Proteasome subunit alpha type-6 (Psma6), Rattus norvegicus [P60901]

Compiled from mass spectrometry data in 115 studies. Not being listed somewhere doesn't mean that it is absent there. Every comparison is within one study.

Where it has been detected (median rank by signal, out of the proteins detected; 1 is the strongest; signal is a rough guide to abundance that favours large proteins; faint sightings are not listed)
  cultured neuronal cells — rank 150 of 6300 (1 study)
  thymus — rank 120 of 3800 (1 study)
  PC12 cells — rank 180 of 3600 (3 studies, 150 to 570)
  heart primordium — rank 260 of 7200 (1 study)
  primitive heart tube — rank 280 of 7100 (1 study)
  INS-1E cells — rank 340 of 6300 (2 studies, 330 to 340)
  spermatocytes — rank 340 of 4300 (1 study)
  spermatids — rank 350 of 4200 (1 study)
  prostate — rank 350 of 3900 (1 study)
  oligodendrocyte precursor cells — rank 330 of 3400 (1 study)
  Sertoli cells — rank 380 of 4400 (1 study)
  left atrium — rank 470 of 5600 (1 study)
  right atrium — rank 480 of 5700 (1 study)
  NR8383 cells — rank 430 of 3700 (2 studies, 420 to 440)
  frontal cortex — rank 540 of 5800 (2 studies, 360 to 720)
  testis — rank 400 of 3000 (4 studies, 340 to 430)
  left ventricle — rank 550 of 5400 (1 study)
  saliva — rank 140 of 360 (1 study)
  RCS cells — rank 440 of 3400 (1 study)
  heart ventricle — rank 360 of 2100 (1 study)
  cardiomyocytes — rank 480 of 3500 (4 studies, 260 to 600)
  lung — rank 580 of 5100 (3 studies, 550 to 730)
  spleen — rank 420 of 2600 (1 study)
  spinal cord — rank 620 of 5500 (4 studies, 520 to 950)
  INS-1 832/13 cells — rank 480 of 3200 (1 study)
  bronchoalveolar lavage fluid — rank 280 of 1100 (1 study)
  medial amygdala — rank 590 of 4500 (1 study)
  cochlea — rank 400 of 2000 (1 study)
  ovary — rank 430 of 2400 (1 study)
  astrocytes — rank 420 of 2200 (2 studies, 410 to 440)
  cerebral cortex — rank 580 of 3900 (1 study)
  cortical neurons — rank 540 of 3300 (2 studies, 330 to 740)
  neurointermediate lobe of pituitary — rank 840 of 7400 (2 studies, 650 to 1000)
  right ventricle — rank 550 of 3200 (2 studies, 450 to 640)
  trigeminal ganglion — rank 680 of 4800 (1 study)
  visual cortex — rank 440 of 1900 (1 study)
  lateral septum — rank 630 of 3800 (1 study)
  cerebellum molecular layer — rank 740 of 5100 (1 study)
  cardiac fibroblasts — rank 560 of 2800 (1 study)
  bone marrow mesenchymal stromal cells — rank 910 of 7300 (1 study)
  colon — rank 470 of 1800 (1 study)
  submandibular gland — rank 760 of 4700 (1 study)
  liver — rank 660 of 3300 (12 studies, middle half 520 to 730)
  heart left ventricle — rank 670 of 3300 (4 studies, 570 to 900)
  NR8383 macrophages — rank 440 of 1300 (1 study)
  nucleus accumbens — rank 930 of 5900 (2 studies, 670 to 1200)
  primary hepatocytes — rank 560 of 2200 (1 study)
  hippocampus — rank 790 of 4200 (10 studies, middle half 720 to 930)
  skeletal muscle — rank 620 of 2600 (2 studies, 560 to 690)
  C6 cells — rank 410 of 1100 (2 studies, 410 to 420)
  cerebellar white matter — rank 900 of 4900 (1 study)
  atrial cardiomyocytes — rank 860 of 4400 (1 study)
  brain — rank 740 of 3000 (8 studies, middle half 650 to 900)
  muscle — rank 530 of 1400 (1 study)
  kidney — rank 900 of 4000 (6 studies, 720 to 1000)
  neocortex — rank 860 of 3300 (1 study)
  medial prefrontal cortex — rank 1000 of 4500 (1 study)
  heart — rank 730 of 2100 (13 studies, middle half 560 to 760)
  cardiomyocyte-neuron co-culture — rank 790 of 2500 (1 study)
  INS-1 cells — rank 1100 of 5000 (1 study)
  spinal dorsal horn — rank 680 of 1700 (1 study)
  ependymal cells — rank 580 of 1100 (1 study)
  retina — rank 460 of 690 (1 study)
  glomerulus — rank 1400 of 6200 (1 study)
  kidney tubules — rank 1400 of 5900 (1 study)
  cerebrospinal fluid — rank 590 of 990 (1 study)
  plantaris muscle — rank 770 of 1100 (1 study)
  blood — rank 900 of 1400 (1 study)
  R28 cells — rank 1900 of 4200 (1 study)

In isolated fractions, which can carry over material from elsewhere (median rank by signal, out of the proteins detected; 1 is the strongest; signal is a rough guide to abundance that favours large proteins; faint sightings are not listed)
  INS-1E cells, cytoplasm — rank 140 of 6800 (1 study)
  cultured neuronal cells, culture medium — rank 110 of 2900 (1 study)
  brain, synaptic vesicles — rank 130 of 3200 (1 study)
  liver, microsomes — rank 210 of 5400 (1 study)
  neonatal ventricular myocytes, culture medium — rank 85 of 620 (1 study)
  PC12 cells, culture medium — rank 210 of 1600 (2 studies, 200 to 220)
  prefrontal cortex, non-synaptic mitochondria — rank 190 of 960 (1 study)
  prefrontal cortex, synaptosol — rank 220 of 850 (1 study)
  L6 myoblasts, membranes — rank 740 of 6200 (1 study)
  prefrontal cortex, cytosol — rank 330 of 1200 (2 studies)
  frontal cortex, synaptosomes — rank 950 of 6700 (1 study)
  cultured neurons, membranes — rank 560 of 2300 (1 study)
  INS-1E cells, membranes — rank 1200 of 9300 (1 study)
  striatum, membranes — rank 710 of 2400 (1 study)
  hippocampus, synaptoneurosomes — rank 920 of 3800 (1 study)
  INS-1E cells, nucleus — rank 2700 of 9300 (1 study)

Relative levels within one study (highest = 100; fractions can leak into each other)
  fractions of INS-1E cells: cytoplasm 100, whole 32, membranes 8, nucleus 3

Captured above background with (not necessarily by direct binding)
  RFP-Trap pull-downs from neonatal rat ventricular myocytes | PDE3A1-mCherry pull-down vs mCherry alone | 6x (n=3)

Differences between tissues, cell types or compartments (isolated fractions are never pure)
  Rattus norvegicus INS-1E cells | cytoplasm vs total lysate | 2.3x higher (n=3)
  Rattus norvegicus INS-1E cells | membrane fraction vs total lysate | 4.7x lower (n=3)
  Rattus norvegicus INS-1E cells | nucleus vs total lysate | 13x lower (n=3)
  Rattus norvegicus | skeletal muscle vs liver, both fresh frozen | 1.5x lower (n=4)
  Rattus norvegicus | testis vs kidney | 2x higher (n=4)